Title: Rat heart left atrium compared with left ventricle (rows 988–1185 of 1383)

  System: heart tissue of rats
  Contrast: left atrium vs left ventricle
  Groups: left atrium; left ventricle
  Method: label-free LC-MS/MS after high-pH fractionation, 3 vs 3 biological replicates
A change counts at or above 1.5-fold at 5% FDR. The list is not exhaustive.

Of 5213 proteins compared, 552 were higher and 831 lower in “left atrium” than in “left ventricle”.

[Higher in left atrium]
Gene	Accession	Name	Fold change	Consistent replicates
Csrp1	ENSRNOP00000011991	cysteine and glycine-rich protein 1	1.6x	3/3
Cand1	P97536	Cullin-associated NEDD8-dissociated protein 1	1.6x	3/3
Ctsa	ENSRNOP00000062425	cathepsin A	1.6x	3/3
Dstn	Q7M0E3	Destrin	1.6x	3/3
Trappc12	ENSRNOP00000029577	trafficking protein particle complex 12	1.6x	3/3
Pdpk1	O55173	3-phosphoinositide-dependent protein kinase 1	1.6x	3/3
Gmppa	Q5XIC1	Mannose-1-phosphate guanylyltransferase regulatory subunit alpha	1.6x	3/3
Hdgf	ENSRNOP00000017234	hepatoma-derived growth factor	1.6x	3/3
Sugt1	ENSRNOP00000017086	SGT1, suppressor of G2 allele of SKP1 (S. cerevisiae)	1.6x	3/3
Hspb2	ENSRNOP00000013960	heat shock protein B2	1.6x	3/3
Poglut3	Q566E5	Protein O-glucosyltransferase 3	1.6x	3/3
Syne1	ENSRNOP00000050794	spectrin repeat containing, nuclear envelope 1	1.6x	3/3
Gmppb	ENSRNOP00000026854	GDP-mannose pyrophosphorylase B	1.6x	3/3
Psmd12	ENSRNOP00000004283	proteasome (prosome, macropain) 26S subunit, non-ATPase, 12	1.6x	3/3
Lrp1	G3V928	Prolow-density lipoprotein receptor-related protein 1	1.6x	3/3
Pdia3	ENSRNOP00000020478	protein disulfide isomerase family A, member 3	1.5x	3/3
Tkt	ENSRNOP00000021862	transketolase	1.5x	3/3
Washc2c	ENSRNOP00000015620	family with sequence similarity 21, member C	1.5x	3/3
Smpx	ENSRNOP00000010027	small muscle protein, X-linked	1.5x	3/3
Abhd10	ENSRNOP00000043990	abhydrolase domain containing 10	1.5x	3/3
C4b	ENSRNOP00000037902	complement component 4B (Chido blood group)	1.5x	3/3
Sec24c	ENSRNOP00000012269	SEC24 family member C	1.5x	3/3
Anp32b	Q9EST6	Acidic leucine-rich nuclear phosphoprotein 32 family member B	1.5x	3/3
Ap2b1	ENSRNOP00000068516	adaptor-related protein complex 2, beta 1 subunit	1.5x	3/3
Dhx9	ENSRNOP00000061368	DEAH (Asp-Glu-Ala-His) box helicase 9	1.5x	3/3
Cp	ENSRNOP00000016083	ceruloplasmin (ferroxidase)	1.5x	3/3
Psmd3	ENSRNOP00000037928	proteasome (prosome, macropain) 26S subunit, non-ATPase, 3	1.5x	3/3
Rcn1	ENSRNOP00000018074	reticulocalbin 1, EF-hand calcium binding domain	1.5x	3/3
Prkaa1	P54645	5'-AMP-activated protein kinase catalytic subunit alpha-1	1.5x	3/3
C3	ENSRNOP00000066885	complement component 3	1.5x	3/3
C9	ENSRNOP00000018545	complement component 9	1.5x	3/3
Xpo7	ENSRNOP00000018441	exportin 7	1.5x	3/3
LOC500712	ENSRNOP00000013961	Serine protease inhibitor	1.5x	3/3
Ipo4	ENSRNOP00000026552	importin 4	1.5x	3/3
P4hb	P04785	Protein disulfide-isomerase	1.5x	3/3
Sptbn1	ENSRNOP00000008210	spectrin, beta, non-erythrocytic 1	1.5x	3/3
Sec23a	ENSRNOP00000006369	Sec23 homolog A (S. cerevisiae)	1.5x	3/3
Eif3m	ENSRNOP00000017409	eukaryotic translation initiation factor 3, subunit M	1.5x	3/3
Sorbs2	ENSRNOP00000029182	sorbin and SH3 domain containing 2	1.5x	3/3
Snrpd3	ENSRNOP00000065967	small nuclear ribonucleoprotein D3	1.5x	3/3
Ddx17	ENSRNOP00000067910	DEAD (Asp-Glu-Ala-Asp) box helicase 17	1.5x	3/3
Agrn	ENSRNOP00000050623	agrin	1.5x	3/3
Napepld	ENSRNOP00000015322	N-acyl phosphatidylethanolamine phospholipase D	1.5x	3/3
Anxa2	ENSRNOP00000038428	annexin A2	1.5x	3/3
Arcn1	ENSRNOP00000018598	archain 1	1.5x	3/3
Hnrnpdl	Q3SWU3	Heterogeneous nuclear ribonucleoprotein D-like	1.5x	3/3

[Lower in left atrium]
Symbol	Accession	Name	Fold change	Consistent replicates
Fyn	Q62844	Tyrosine-protein kinase Fyn	2.1x	3/3
Serac1	ENSRNOP00000057269	serine active site containing 1	2.1x	3/3
Atp1b1	ENSRNOP00000003932	ATPase, Na+/K+ transporting, beta 1 polypeptide	2.1x	3/3
Mrpl49	ENSRNOP00000028475	mitochondrial ribosomal protein L49	2.1x	3/3
Sirt3	ENSRNOP00000018861	sirtuin 3	2.1x	3/3
Trip10	ENSRNOP00000063967	thyroid hormone receptor interactor 10	2.1x	3/3
Tom1l1	ENSRNOP00000003369	target of myb1 (chicken)-like 1	2.1x	3/3
Atp5d	ENSRNOP00000020670	ATP synthase, H+ transporting, mitochondrial F1 complex, delta subunit	2.1x	3/3
Gstz1	ENSRNOP00000065390	glutathione S-transferase zeta 1	2.1x	3/3
Perm1	ENSRNOP00000027476	PPARGC1 and ESRR induced regulator, muscle 1	2.1x	3/3
Timm8a1	ENSRNOP00000015043	translocase of inner mitochondrial membrane 8 homolog A1 (yeast)	2.1x	3/3
Dap3	ENSRNOP00000027608	death associated protein 3	2.1x	3/3
Lias	Q5XIH4	Lipoyl synthase, mitochondrial	2.1x	3/3
PxF	ENSRNOP00000065867	peroxisomal biogenesis factor 19-like	2.1x	3/3
Plbd1	Q5U2V4	Phospholipase B-like 1	2.1x	3/3
Gatb	ENSRNOP00000064303	PET112-like (yeast)	2.1x	3/3
Mrpl51	ENSRNOP00000025970	mitochondrial ribosomal protein L51	2.1x	2/2
Mrpl43	ENSRNOP00000020020	mitochondrial ribosomal protein L43	2.1x	3/3
Dlst	ENSRNOP00000007298	dihydrolipoamide S-succinyltransferase (E2 component of 2-oxo-glutarate complex)	2.1x	3/3
Hspd1	P63039	60 kDa heat shock protein, mitochondrial	2.1x	3/3
Tmem177	Q4KM93	Transmembrane protein 177	2.1x	3/3
Aars2	ENSRNOP00000037568	alanyl-tRNA synthetase 2, mitochondrial	2.1x	3/3
Itga7	ENSRNOP00000058370	integrin, alpha 7	2.1x	3/3
Otud4	ENSRNOP00000024924	OTU deubiquitinase 4	2.1x	3/3
Fmc1	Q4G012	Protein FMC1 homolog	2x	3/3
Ecsit	Q5XIC2	Evolutionarily conserved signaling intermediate in Toll pathway, mitochondrial	2x	3/3
Mrps35	ENSRNOP00000002520	mitochondrial ribosomal protein S35	2x	3/3
Mrpl23	ENSRNOP00000027585	mitochondrial ribosomal protein L23	2x	3/3
Timm50	ENSRNOP00000053926	similar to translocase of inner mitochondrial membrane 50 homolog	2x	3/3
Cdk5rap1	ENSRNOP00000021418	CDK5 regulatory subunit associated protein 1	2x	3/3
Abhd16a	ENSRNOP00000001121	abhydrolase domain containing 16A	2x	3/3
Pgm1	ENSRNOP00000013785	phosphoglucomutase 1	2x	3/3
Hsd17b8	ENSRNOP00000000542	hydroxysteroid (17-beta) dehydrogenase 8	2x	3/3
Oma1	ENSRNOP00000009515	OMA1 zinc metallopeptidase	2x	3/3
Suclg1	ENSRNOP00000007624	succinate-CoA ligase, alpha subunit	2x	3/3
Ndufaf1	ENSRNOP00000006874	NADH dehydrogenase (ubiquinone) complex I, assembly factor 1	2x	3/3
Mrpl47	ENSRNOP00000015863	mitochondrial ribosomal protein L47	2x	3/3
Bcl2l13	ENSRNOP00000016561	BCL2-like 13 (apoptosis facilitator)	2x	3/3
Fggy	ENSRNOP00000011767	FGGY carbohydrate kinase domain containing	2x	3/3
Scrn3	ENSRNOP00000025255	secernin 3	2x	3/3
Nme6	ENSRNOP00000028125	NME/NM23 nucleoside diphosphate kinase 6	2x	3/3
Slc25a12	ENSRNOP00000032909	solute carrier family 25 (aspartate/glutamate carrier), member 12	2x	3/3
Endog	ENSRNOP00000021531	endonuclease G	2x	3/3
Mff	ENSRNOP00000020712	mitochondrial fission factor	2x	3/3
Pmpcb	ENSRNOP00000017017	peptidase (mitochondrial processing) beta	2x	3/3
Pex3	ENSRNOP00000021524	peroxisomal biogenesis factor 3	2x	3/3
Pacsin2	ENSRNOP00000060074	protein kinase C and casein kinase substrate in neurons 2	2x	3/3
Smap2	ENSRNOP00000015250	small ArfGAP2	2x	3/3
Etfb	Q68FU3	Electron transfer flavoprotein subunit beta	2x	3/3
Mrpl18	ENSRNOP00000020064	mitochondrial ribosomal protein L18	2x	3/3
Slc25a3	ENSRNOP00000011494	solute carrier family 25 (mitochondrial carrier, phosphate carrier), member 3	2x	3/3
Acss1	ENSRNOP00000009627	acyl-CoA synthetase short-chain family member 1	2x	3/3
Pccb	ENSRNOP00000021657	propionyl CoA carboxylase, beta polypeptide	2x	3/3
Lamtor1	ENSRNOP00000027150	late endosomal/lysosomal adaptor, MAPK and MTOR activator 1	2x	3/3
Mrpl39	ENSRNOP00000065042	mitochondrial ribosomal protein L39	2x	3/3
Ugp2	ENSRNOP00000063786	UDP-glucose pyrophosphorylase 2	2x	3/3
Alkbh3	Q5XIC8	Alpha-ketoglutarate-dependent dioxygenase alkB homolog 3	2x	3/3
Eepd1	Q5XI74	Endonuclease/exonuclease/phosphatase family domain-containing protein 1	2x	3/3
Abcb10	ENSRNOP00000024232	ATP-binding cassette, subfamily B (MDR/TAP), member 10	2x	3/3
Spg7	ENSRNOP00000048848	spastic paraplegia 7 homolog (human)	2x	3/3
Idh3a	ENSRNOP00000015102	isocitrate dehydrogenase 3 (NAD+) alpha	2x	3/3
Ivd	P12007	Isovaleryl-CoA dehydrogenase, mitochondrial	2x	3/3
Stxbp3	ENSRNOP00000027666	syntaxin binding protein 3	2x	3/3
Gimap9	ENSRNOP00000038150	GTPase, IMAP family member 9	2x	3/3
Cycs	P62898	Cytochrome c, somatic	2x	3/3
Rilpl1	ENSRNOP00000001401	Rab interacting lysosomal protein-like 1	2x	3/3
Kank3	ENSRNOP00000009532	KN motif and ankyrin repeat domains 3	2x	3/3
Hspe1	ENSRNOP00000020066	heat shock protein 1 (chaperonin 10)	2x	3/3
Zadh2	ENSRNOP00000021729	zinc binding alcohol dehydrogenase, domain containing 2	2x	3/3
Mgll	Q8R431	Monoglyceride lipase	2x	3/3
Yes1	ENSRNOP00000053093	Yamaguchi sarcoma viral (v-yes) oncogene homolog 1	2x	2/2
Ldhb	P42123	L-lactate dehydrogenase B chain	2x	3/3
Trnt1	ENSRNOP00000008527	CCA tRNA nucleotidyltransferase 1, mitochondrial-like	2x	3/3
Mgme1	ENSRNOP00000034141	mitochondrial genome maintenance exonuclease 1	2x	2/2
Idh2	ENSRNOP00000019059	isocitrate dehydrogenase 2 (NADP+), mitochondrial	2x	3/3
Mrpl21	ENSRNOP00000018848	mitochondrial ribosomal protein L21	1.9x	3/3
Sdhd	Q6PCT8	Succinate dehydrogenase [ubiquinone] cytochrome b small subunit, mitochondrial	1.9x	3/3
Gnas	ENSRNOP00000066164	GNAS complex locus	1.9x	3/3
Echdc2	ENSRNOP00000049726	enoyl CoA hydratase domain containing 2	1.9x	3/3
Gimap8	Q4KLG2	GTPase IMAP family member 8	1.9x	3/3
Atp5po	Q06647	ATP synthase peripheral stalk subunit OSCP, mitochondrial	1.9x	3/3
Ehd1	Q641Z6	EH domain-containing protein 1	1.9x	3/3
Tapt1	ENSRNOP00000004274	transmembrane anterior posterior transformation 1	1.9x	3/3
D2hgdh	ENSRNOP00000025711	D-2-hydroxyglutarate dehydrogenase	1.9x	3/3
Pnkd	ENSRNOP00000049462	paroxysmal nonkinesigenic dyskinesia	1.9x	3/3
RGD1560129	ENSRNOP00000060417	protein FAM122B-like	1.9x	3/3
Dnajc15	ENSRNOP00000012530	DnaJ (Hsp40) homolog, subfamily C, member 15	1.9x	2/2
Clybl	Q5I0K3	Citramalyl-CoA lyase, mitochondrial	1.9x	3/3
Ppm1k	A6K136	Protein phosphatase Mn(2+)-dependent 1K	1.9x	3/3
Timm22	Q9JKW1	Mitochondrial import inner membrane translocase subunit Tim22	1.9x	3/3
Kpna2	ENSRNOP00000020795	karyopherin alpha 2	1.9x	3/3
Akap1	ENSRNOP00000052543	A kinase (PRKA) anchor protein 1	1.9x	3/3
Prorsd1	ENSRNOP00000005504	prolyl-tRNA synthetase associated domain containing 1	1.9x	3/3
Cd38	Q64244	ADP-ribosyl cyclase/cyclic ADP-ribose hydrolase 1	1.9x	2/2
Me1	ENSRNOP00000013244	malic enzyme 1, NADP(+)-dependent, cytosolic	1.9x	3/3
Etfa	ENSRNOP00000020544	electron-transfer-flavoprotein, alpha polypeptide	1.9x	3/3
LOC690000	ENSRNOP00000020079	similar to CG3740-PA	1.9x	3/3
Hsd17b4	ENSRNOP00000021646	hydroxysteroid (17-beta) dehydrogenase 4	1.9x	3/3
Gadd45gip1	Q5XJW2	Large ribosomal subunit protein mL64	1.9x	3/3
Spryd4	Q4FZT8	SPRY domain-containing protein 4	1.9x	3/3
Nme2	P19804	Nucleoside diphosphate kinase B	1.9x	3/3
Mrps14	ENSRNOP00000003460	mitochondrial ribosomal protein S14	1.9x	3/3
Pnpo	O88794	Pyridoxine-5'-phosphate oxidase	1.9x	3/3
Dnaja3	ENSRNOP00000005479	DnaJ (Hsp40) homolog, subfamily A, member 3	1.9x	3/3
Dld	ENSRNOP00000008980	dihydrolipoamide dehydrogenase	1.9x	3/3
Aco2	Q9ER34	Aconitate hydratase, mitochondrial	1.9x	3/3
Clpx	Q5U2U0	ATP-dependent clpX-like chaperone, mitochondrial	1.9x	3/3
Mavs	ENSRNOP00000033476	mitochondrial antiviral signaling protein	1.9x	3/3
Rpl19	P84100	Large ribosomal subunit protein eL19	1.9x	3/3
Gfm1	ENSRNOP00000040081	G elongation factor, mitochondrial 1	1.9x	3/3
Tacc2	ENSRNOP00000051820	transforming, acidic coiled-coil containing protein 2	1.9x	3/3
Vars1	Q04462	Valine--tRNA ligase	1.9x	3/3
Hspa12b	ENSRNOP00000028856	heat shock protein 12B	1.9x	3/3
Atp5f1a	P15999	ATP synthase F(1) complex subunit alpha, mitochondrial	1.9x	3/3
Pm20d2	ENSRNOP00000057636	peptidase M20 domain containing 2	1.9x	3/3
Mrps34	ENSRNOP00000021075	mitochondrial ribosomal protein S34	1.9x	3/3
Parvb	ENSRNOP00000015665	parvin, beta	1.9x	3/3
Mrps26	ENSRNOP00000028828	mitochondrial ribosomal protein S26	1.9x	3/3
Rpl18	ENSRNOP00000028555	ribosomal protein L18	1.9x	3/3
Uqcc2	ENSRNOP00000036200	ubiquinol-cytochrome c reductase complex assembly factor 2	1.9x	3/3
Abcd1	ENSRNOP00000025863	ATP-binding cassette, subfamily D (ALD), member 1	1.9x	3/3
Ephx2	ENSRNOP00000023385	epoxide hydrolase 2, cytoplasmic	1.9x	3/3
Mcee	ENSRNOP00000021884	methylmalonyl CoA epimerase	1.9x	3/3
Gpc1	ENSRNOP00000066597	glypican 1	1.9x	3/3
Vdac2	ENSRNOP00000018462	voltage-dependent anion channel 2	1.9x	3/3
Rpl31	P62902	Large ribosomal subunit protein eL31	1.9x	3/3
Snta1	ENSRNOP00000021715	syntrophin, alpha 1	1.9x	3/3
Timm23	ENSRNOP00000026932	translocase of inner mitochondrial membrane 23 homolog (yeast)	1.9x	3/3
Prkar1a	ENSRNOP00000067771	protein kinase, cAMP-dependent, regulatory, type I, alpha	1.9x	3/3
Rcc1l	ENSRNOP00000002032	Williams-Beuren syndrome chromosome region 16	1.9x	3/3
Pm20d1	ENSRNOP00000009838	peptidase M20 domain containing 1	1.9x	3/3
Iffo2	ENSRNOP00000062857	taste receptor, type 1, member 2	1.9x	3/3
Mtrf1	ENSRNOP00000067626	mitochondrial translational release factor 1	1.9x	3/3
Rpl9	P17077	Large ribosomal subunit protein uL6	1.9x	3/3
Mrpl28	ENSRNOP00000027662	mitochondrial ribosomal protein L28	1.8x	3/3
Ola1	A0JPJ7	Obg-like ATPase 1	1.8x	3/3
Ppa2	ENSRNOP00000016195	pyrophosphatase (inorganic) 2	1.8x	3/3
Aamdc	ENSRNOP00000016783	adipogenesis associated, Mth938 domain containing	1.8x	3/3
Cdnf	P0C5I0	Cerebral dopamine neurotrophic factor	1.8x	3/3
Ccpg1	ENSRNOP00000029963	cell cycle progression 1	1.8x	3/3
Auh	F1LU71	Methylglutaconyl-CoA hydratase, mitochondrial	1.8x	3/3
Sgca	ENSRNOP00000005381	sarcoglycan, alpha (dystrophin-associated glycoprotein)	1.8x	3/3
Atp5pb	P19511	ATP synthase peripheral stalk subunit b, mitochondrial	1.8x	3/3
Ada	Q920P6	Adenosine deaminase	1.8x	3/3
Por	ENSRNOP00000001961	P450 (cytochrome) oxidoreductase	1.8x	3/3
Memo1	Q4QQR9	Protein MEMO1	1.8x	3/3
Abcf3	ENSRNOP00000002327	ATP-binding cassette, subfamily F (GCN20), member 3	1.8x	3/3
Sec31b	ENSRNOP00000038038	SEC31 homolog B (S. cerevisiae)	1.8x	3/3
Mul1	ENSRNOP00000021833	mitochondrial E3 ubiquitin protein ligase 1	1.8x	3/3
Timm8b	P62078	Mitochondrial import inner membrane translocase subunit Tim8 B	1.8x	3/3
Dguok	ENSRNOP00000062535	deoxyguanosine kinase	1.8x	3/3
Trap1	ENSRNOP00000008966	TNF receptor-associated protein 1	1.8x	3/3